## YFP-EAAT2 pull-downs from striatum of wild-type versus Q175 Huntington's disease mice

Huntington's disease is associated with reduced glutamate clearance by the astrocytic transporter EAAT2 in the striatum. Aged wild-type and heterozygous Q175 knock-in mice expressed YFP-tagged full-length EAAT2 in astrocytes from a PHP.B AAV. The tagged transporter was pulled down from striatal lysates with GFP-Trap beads to see how its co-purifying proteins differ with mutant huntingtin.

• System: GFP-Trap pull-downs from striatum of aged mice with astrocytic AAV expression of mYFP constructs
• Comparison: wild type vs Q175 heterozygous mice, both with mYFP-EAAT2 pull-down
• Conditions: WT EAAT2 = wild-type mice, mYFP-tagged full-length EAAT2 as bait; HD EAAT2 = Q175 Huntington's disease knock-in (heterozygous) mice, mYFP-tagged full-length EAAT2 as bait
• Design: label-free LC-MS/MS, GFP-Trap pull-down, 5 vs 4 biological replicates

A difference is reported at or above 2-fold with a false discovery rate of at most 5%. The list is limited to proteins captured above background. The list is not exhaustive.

Of 2106 proteins tested, 1 was higher and 8 lower in “WT EAAT2” than in “HD EAAT2”.

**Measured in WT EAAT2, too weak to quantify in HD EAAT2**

| gene | protein name | replicates detected |
| --- | --- | --- |
| Rptor | Regulatory-associated protein of mTOR | 5/5 |

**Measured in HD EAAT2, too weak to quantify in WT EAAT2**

| gene name | protein name | replicates detected |
| --- | --- | --- |
| Zmiz1/Zmiz2 | Zinc finger MIZ domain-containing protein 1 | 4/4 |
| Tsc1 | Hamartin | 4/4 |
| Gldc | Glycine dehydrogenase (decarboxylating), mitochondrial | 4/4 |
| Qars1 | Glutamine--tRNA ligase | 4/4 |
| Thumpd3 | tRNA (guanine(6)-N(2))-methyltransferase THUMP3 | 4/4 |
| Blmh | Bleomycin hydrolase | 4/4 |
| Rmdn3 | Regulator of microtubule dynamics protein 3 | 4/4 |
| Dhrs7 | Dehydrogenase/reductase SDR family member 7 | 4/4 |

Two regulators of mTOR signalling appear on opposite sides: Raptor was recovered with EAAT2 only from wild-type striatum, and hamartin (Tsc1) only from Q175 striatum. Zmiz1, Rmdn3 and several metabolic enzymes (Gldc, Blmh, Dhrs7) were likewise found only in the Q175 pull-downs. These rows are present or absent calls from a small number of animals, so individual hits deserve confirmation.